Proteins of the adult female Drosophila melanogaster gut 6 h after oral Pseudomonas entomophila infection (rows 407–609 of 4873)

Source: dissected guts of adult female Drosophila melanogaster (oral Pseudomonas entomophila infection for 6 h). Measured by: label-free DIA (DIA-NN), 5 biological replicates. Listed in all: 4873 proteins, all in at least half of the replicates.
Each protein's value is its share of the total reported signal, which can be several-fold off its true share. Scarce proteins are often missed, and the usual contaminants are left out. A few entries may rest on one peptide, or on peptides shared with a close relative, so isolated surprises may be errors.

* Got2 Aspartate aminotransferase [Q8IPY3]; 0.043%
* Dmel\CG2852 Peptidyl-prolyl cis-trans isomerase [Q9W227]; 0.043%
* colt Congested-like trachea protein [Q9VQG4]; 0.043%
* Vps2 RH72336p [Q9VBI3]; 0.043%
* rplW Large ribosomal subunit protein uL23 [Q1IFW4] from Pseudomonas entomophila; 0.043%
* Chchd2 Coiled-coil-helix-coiled-coil-helix domain containing 2, isoform A [Q9VX77]; 0.043%
* mt:ND1 NADH-ubiquinone oxidoreductase chain 1 [P18929]; 0.043%
* Ran GTP-binding nuclear protein Ran [Q9VZ23]; 0.043%
* yps LD37574p [Q95RE4]; 0.043%
* rplE Large ribosomal subunit protein uL5 [Q1IFV4] from Pseudomonas entomophila; 0.043%
* Cyt-b5 Cytochrome b5 [Q9V4N3]; 0.042%
* Prosalpha7 Proteasome subunit alpha type-3 [Q9V5C6]; 0.042%
* pAbp Polyadenylate-binding protein [P21187]; 0.042%
* Prosbeta7 Proteasome subunit beta type-4 [Q9VNA5]; 0.042%
* ND-B12 NADH dehydrogenase [ubiquinone] 1 beta subcomplex subunit 3 [Q9W2E8]; 0.042%
* Agpat3 1-Acylglycerol-3-phosphate O-acyltransferase 3, isoform E [D5AEK7]; 0.042%
* Swim RE01730p [Q7JWQ7]; 0.042%
* eIF3c Eukaryotic translation initiation factor 3 subunit C [A1ZAX1]; 0.042%
* CG17338 Multidrug resistance protein 5, isoform E [A0A0B4KGI0]; 0.042%
* mAcon2 Aconitate hydratase, mitochondrial [Q8T4D6]; 0.041%
* fabA 3-hydroxydecanoyl-[acyl-carrier-protein] dehydratase [Q1I7M6] from Pseudomonas entomophila; 0.041%
* His1 Histone H1 [P02255]; 0.041%
* Droj2 DnaJ-like-2, isoform A [Q9VFV9]; 0.041%
* tobi RE74917p [Q9VBR6]; 0.041%
* CG13665 CHK domain-containing protein [Q8IMT4]; 0.041%
* regucalcin Regucalcin, isoform D [Q76NR6]; 0.041%
* Vha100-5 V-type proton ATPase subunit a [Q9VKF6]; 0.041%
* alphaTry Trypsin alpha [P04814]; 0.041%
* c(3)G Crossover suppressor on 3 of Gowen [Q9VF37]; 0.04%
* Sod2 Superoxide dismutase [Mn], mitochondrial [Q00637]; 0.04%
* Sod1 Superoxide dismutase [Cu-Zn] [P61851]; 0.04%
* TRAM Translocating chain-associated membrane protein [Q9W5C2]; 0.04%
* Fer2LCH Ferritin [A0A0B4KHF0]; 0.04%
* anon-WO0140519.63 RH58587p [Q7JYV3]; 0.04%
* ND-75 NADH-ubiquinone oxidoreductase 75 kDa subunit, mitochondrial [Q94511]; 0.039%
* Cnx14D Calnexin 99A, isoform A [Q9VAL7]; 0.039%
* Clic Chloride intracellular channel Clic [Q9VY78]; 0.039%
* kcc Kazachoc, isoform G [A0A0B4LGD3]; 0.039%
* Mlp84B Muscle LIM protein Mlp84B [Q24400]; 0.039%
* CPT2 Carnitine palmitoyltransferase 2 [Q9VZW7]; 0.039%
* eIF3a Eukaryotic translation initiation factor 3 subunit A [Q9VN25]; 0.039%
* cathD Cathepsin D [Q7K485]; 0.039%
* Prosalpha3 Proteasome subunit alpha type-4 [P18053]; 0.039%
* Ugt302C1 GM04645p [Q9VGT3]; 0.039%
* ND-20 Probable NADH dehydrogenase [ubiquinone] iron-sulfur protein 7, mitochondrial [Q9VXK7]; 0.039%
* eIF4H1 Eukaryotic translation initiation factor 4H [X2JC79]; 0.038%
* FASN1 Fatty acid synthase 1, isoform C [B7Z001]; 0.038%
* Aldh-III Aldehyde dehydrogenase type III, isoform Q [A0A0C4DHC8]; 0.038%
* Arf4/Arf1 ADP ribosylation factor 4 [P40945]; 0.038%
* vib Vibrator, isoform B [A0A0B4KGG5]; 0.038%
* CaBP1 Protein disulfide-isomerase A6 homolog [Q9V438]; 0.038%
* Dip-C Dipeptidase C, isoform A [Q9VG79]; 0.038%
* sphe trypsin [Q9VXC8]; 0.038%
* rpsD Small ribosomal subunit protein uS4 [Q1IFU2] from Pseudomonas entomophila; 0.038%
* rpmB Large ribosomal subunit protein bL28 [Q1I2U5] from Pseudomonas entomophila; 0.038%
* CCT4 T-complex protein 1 subunit delta [Q9VK69]; 0.038%
* CG17896 Probable methylmalonate-semialdehyde/malonate-semialdehyde dehydrogenase [acylating], mitochondrial [Q7KW39]; 0.037%
* Tsp2A Tetraspanin-2A [O46101]; 0.037%
* LamC Lamin-C [Q03427]; 0.037%
* CG9332 Glyoxylate reductase/hydroxypyruvate reductase [Q8INU6]; 0.037%
* rpsB Small ribosomal subunit protein uS2 [Q1I626] from Pseudomonas entomophila; 0.037%
* Cpr NADPH--cytochrome P450 reductase [Q27597]; 0.037%
* Dmel\CG10467 Aldose 1-epimerase [Q9VRU1]; 0.036%
* TER94 Transitional endoplasmic reticulum ATPase TER94 [Q7KN62]; 0.036%
* Dmel\CG9380 MIP09469p [Q0E8V8]; 0.036%
* AnxB9 Annexin B9 [P22464]; 0.036%
* Gabat (S)-3-amino-2-methylpropionate transaminase [Q9VW68]; 0.036%
* bgm Very long-chain-fatty-acid--CoA ligase bubblegum [Q9V3S9]; 0.036%
* Ar3 BcDNA.GH10614 [Q9Y112]; 0.036%
* rplQ Large ribosomal subunit protein bL17 [Q1IFU0] from Pseudomonas entomophila; 0.036%
* Chc Clathrin heavy chain [P29742]; 0.036%
* l(1)G0320 Translocon-associated protein subunit alpha [Q9W335]; 0.036%
* CG30491 NADP-retinol dehydrogenase [A1Z729]; 0.035%
* Dmel\CG3566 Cytochrome b5 [Q8IRR0]; 0.035%
* Nurf-38 Inorganic pyrophosphatase [O77460]; 0.035%
* Dmel\CG4562 Multidrug resistance protein 5, isoform E [A0A0B4KGI0]; 0.035%
* Tapdelta Translocon-associated protein subunit delta [Q7KLX3]; 0.035%
* CCT2 T-complex protein 1 subunit beta [Q9W392]; 0.035%
* eEF1beta Probable elongation factor 1-beta [O96827]; 0.035%
* Bet1 Blocked early in transport 1, isoform A [Q9VVX6]; 0.035%
* eIF2gamma Eukaryotic translation initiation factor 2 subunit 3 [Q24208]; 0.035%
* mod DNA-binding protein modulo [P13469]; 0.035%
* Dmel\CG8128 FI03680p [Q9VXR9]; 0.035%
* Dmel\CG1941 Acyltransferase [Q7JYK2]; 0.035%
* Cyp9b2 Cytochrome P450 9b2 [Q9V4I1]; 0.035%
* Syb Synaptobrevin [P18489]; 0.034%
* Arpc4 Actin-related protein 2/3 complex subunit 4 [Q9VMH2]; 0.034%
* Tpi Triosephosphate isomerase [P29613]; 0.034%
* dMEMO Protein MEMO1 [Q9VG04]; 0.034%
* Dmel\CG7231 Uncharacterized protein, isoform E [Q9VLU9]; 0.034%
* rpsI Small ribosomal subunit protein uS9 [Q1I597] from Pseudomonas entomophila; 0.034%
* flr Actin-interacting protein 1 [Q9VU68]; 0.034%
* schlank LD18904p [Q9W423]; 0.034%
* smp-30 Regucalcin [H8F4T3]; 0.034%
* BcDNA:RH09070 RH09070p [Q9W4U2]; 0.034%
* vig LD07162p [Q9V426]; 0.034%
* Acox57D-d Acyl-coenzyme A oxidase [Q9W2G8]; 0.034%
* mEFTu1 Elongation factor Tu [A1Z9E3]; 0.034%
* rplL Large ribosomal subunit protein bL12 [Q1IFX4] from Pseudomonas entomophila; 0.034%
* su(r) Dihydropyrimidine dehydrogenase [Q9W374]; 0.034%
* GCS2alpha Glucosidase II subunit alpha [Q7KMM4]; 0.034%
* Scsalpha1 Succinate--CoA ligase [ADP/GDP-forming] subunit alpha, mitochondrial [Q94522]; 0.034%
* Dmel\CG6891 Coactosin-like protein [Q9VWQ7]; 0.034%
* hts Protein hu-li tai shao [Q02645]; 0.034%
* rush Pleckstrin homology domain-containing family F member 1 homolog [O76902]; 0.033%
* Prosbeta1 Proteasome subunit beta [A0AQH0]; 0.033%
* Dmel\CG16826 Uncharacterized protein, isoform A [Q9VK00]; 0.033%
* Prosbeta5 Proteasome subunit beta [Q7K148]; 0.033%
* Dmel\CG5254 EG:BACR19J1.2 protein [Q9V3T2]; 0.033%
* cPges Cytosolic Prostaglandin E synthase [Q9VH95]; 0.033%
* rpsP Small ribosomal subunit protein bS16 [Q1I5Y8] from Pseudomonas entomophila; 0.033%
* eIF2beta Eukaryotic translation initiation factor 2 subunit 2 [P41375]; 0.033%
* Fdh Alcohol dehydrogenase class-3 [P46415]; 0.033%
* COX6B Cytochrome c oxidase subunit [Q9VWD1]; 0.033%
* eIF3h Eukaryotic translation initiation factor 3 subunit H [Q9U9Q4]; 0.033%
* Dmel\CG8774 Aminopeptidase [Q9VFW9]; 0.033%
* Dmel\CG33926 Uncharacterized protein, isoform A [Q9VSZ0]; 0.033%
* Adss Adenylosuccinate synthetase [Q9Y0Y2]; 0.033%
* Dmel\CG14120 DNA/RNA non-specific endonuclease domain-containing protein [Q9VU22]; 0.033%
* Dmel\CG3164 Uncharacterized protein, isoform H [M9PBX3]; 0.033%
* eEF1delta Probable elongation factor 1-delta [Q9VL18]; 0.032%
* Spn55B SD11922p [Q7JV69]; 0.032%
* Amy-p/Amy-d Alpha-amylase A [P08144]; 0.032%
* Amyrel/Amy-p/Amy-d Alpha-amylase-related protein [O18408]; 0.032%
* Cyt-c1L Cytochrome c1, heme protein, mitochondrial [Q9VAM8]; 0.032%
* Dhrs4 Dehydrogenase/reductase 4 [Q9VRJ4]; 0.032%
* und Methionine aminopeptidase 2 [Q9VL89]; 0.032%
* Coprox Oxygen-dependent coproporphyrinogen-III oxidase [Q9V3D2]; 0.032%
* rplS Large ribosomal subunit protein bL19 [Q1I5Z1] from Pseudomonas entomophila; 0.032%
* coro Coronin [A0A0B4KEJ7]; 0.032%
* Jasper JIL-1 anchoring and stabilizing protein, isoform A [Q9VAA9]; 0.032%
* spidey RH59310p [Q9W3N1]; 0.032%
* grsm Granny smith, isoform F [A0A0C4FEI8]; 0.032%
* PIP4K Phosphatidylinositol 5-phosphate 4-kinase, isoform A [Q8SXX1]; 0.032%
* Pdhb Pyruvate dehydrogenase E1 component subunit beta, mitochondrial [Q7K5K3]; 0.032%
* jar Myosin heavy chain 95F [Q01989]; 0.032%
* levy Levy, isoform A [Q9W1N3]; 0.032%
* Ppn Papilin [Q868Z9]; 0.031%
* Ugt37A2 UDP-glycosyltransferase family 37 member A2 [Q9VG30]; 0.031%
* Rpn2 26S proteasome non-ATPase regulatory subunit 1 [Q9V3P6]; 0.031%
* Jheh1 Epoxide hydrolase [Q7JRC3]; 0.031%
* Fkbp12 Peptidyl-prolyl cis-trans isomerase Fkbp12 [P48375]; 0.031%
* Pgk Phosphoglycerate kinase [Q01604]; 0.031%
* Prosbeta3 Proteasome subunit beta type-3 [Q9XYN7]; 0.031%
* ND-MLRQ GEO09626p1 [Q8SYJ2]; 0.031%
* Dmel\CG9673 trypsin [Q9VXC7]; 0.031%
* Dmel\CG14544 tRNA (adenine(58)-N(1))-methyltransferase catalytic subunit TRMT61A [Q9VBH7]; 0.031%
* Dmel\CG14615 RE68036p [Q9VR51]; 0.031%
* Psa Puromycin-sensitive aminopeptidase [Q8IRH1]; 0.031%
* mRpL28 Large ribosomal subunit protein bL28m [Q9VMX0]; 0.03%
* Tctp Translationally-controlled tumor protein homolog [Q9VGS2]; 0.03%
* Dmel\CG12896 1-Cys peroxiredoxin [A1Z893]; 0.03%
* bt Bent, isoform F [D1YSG0]; 0.03%
* l(2)gl Lethal(2) giant larvae protein [P08111]; 0.03%
* wdp Protein windpipe [Q9W266]; 0.03%
* SerRS Serine--tRNA ligase [Q9VQL1]; 0.03%
* Ass Argininosuccinate synthase [O97069]; 0.03%
* Dmel\CG8468 SD10469p [Q7K1L4]; 0.03%
* vig2 Vig2, isoform B [Q9VBX3]; 0.03%
* rpsK Small ribosomal subunit protein uS11 [Q1IFU3] from Pseudomonas entomophila; 0.03%
* ATPsyndelta ATP synthase, delta subunit, isoform A [Q9W2X6]; 0.03%
* Arpc2 Actin-related protein 2/3 complex subunit 2 [Q9VIM5]; 0.03%
* Jon25Bi Jonah 25Bi [Q9VMX7]; 0.03%
* Irp-1B Cytoplasmic aconitate hydratase [Q9VGZ3]; 0.03%
* Tmem214 AT01533p [Q9VKM7]; 0.03%
* Rpt2 26S proteasome regulatory subunit 4 [P48601]; 0.03%
* Cndp2 Carnosine dipeptidase 2, isoform A [Q8MT58]; 0.03%
* deltaCOP Coatomer subunit delta [Q9W555]; 0.03%
* Dmel\CG12171 RE01652p [Q9VNF3]; 0.03%
* GS Glutamate synthase (NADH) [M9NFH8]; 0.03%
* DppIII Dipeptidyl peptidase 3 [Q9VHR8]; 0.03%
* ome Venom dipeptidyl peptidase 4 [A2RVG6]; 0.03%
* ScsbetaG Succinate--CoA ligase [Q9V470]; 0.03%
* rpsN Small ribosomal subunit protein uS14 [Q1IFV3] from Pseudomonas entomophila; 0.03%
* Dmel\CG9498 FI04444p [Q9VMF0]; 0.029%
* Acat1 Acetyl-CoA acetyltransferase 1, isoform A [Q9W3N9]; 0.029%
* Dmel\CG5355 Prolyl endopeptidase [Q9VKW5]; 0.029%
* P32 CG6459 protein [Q7JXC4]; 0.029%
* betaTub97EF Tubulin beta chain [Q8MST5]; 0.029%
* Cyp4ad1 Probable cytochrome P450 4ad1 [Q9V4T3]; 0.029%
* CG18170 Oxoglutarate dehydrogenase (succinyl-transferring) [A8JNU6]; 0.029%
* Arp1 Actin-related protein 1 [P45889]; 0.029%
* Gbeta13F Guanine nucleotide-binding protein subunit beta-1 [P26308]; 0.029%
* Dmel\CG18547 IP11040p [Q9VGF3]; 0.029%
* RpL40 Ubiquitin-ribosomal protein eL40 fusion protein [P18101]; 0.029%
* CCT5 T-complex protein 1 subunit epsilon [Q7KKI0]; 0.029%
* Pep Zinc finger protein on ecdysone puffs [P41073]; 0.029%
* Chmp1 Charged multivesicular body protein 1, isoform A [Q95SH2]; 0.028%
* LysRS Lysine--tRNA ligase [Q9W327]; 0.028%
* Dmel\CG5335 Galectin [A1ZBB1]; 0.028%
* tal Transaldolase [Q1I7G7] from Pseudomonas entomophila; 0.028%
* fau Protein anoxia up-regulated [C0HK95]; 0.028%
* Dmel\CG3270 FAD-dependent oxidoreductase domain-containing protein 1 [A1Z6N5]; 0.028%
* Prosbeta2 Proteasome subunit beta [Q9VUJ1]; 0.028%
* Myo31DF Unconventional myosin ID [Q23978]; 0.028%
* Hacl 2-hydroxyacyl-CoA lyase [Q7K3B7]; 0.028%
* rplC Large ribosomal subunit protein uL3 [Q1IFW6] from Pseudomonas entomophila; 0.028%
* ergic53 Ergic53, isoform A [Q9V3A8]; 0.028%
* ND-24 NADH dehydrogenase (Ubiquinone) 24 kDa subunit, isoform A [Q9VX36]; 0.028%
* rpsO Small ribosomal subunit protein uS15 [Q1IF40] from Pseudomonas entomophila; 0.028%
* CG32795 Transmembrane protein 120 homolog [Q9U1M2]; 0.028%
* Vps4 Vesicle-fusing ATPase [Q9Y162]; 0.028%
* CT42567 Putative inorganic phosphate cotransporter [Q5BIE4]; 0.028%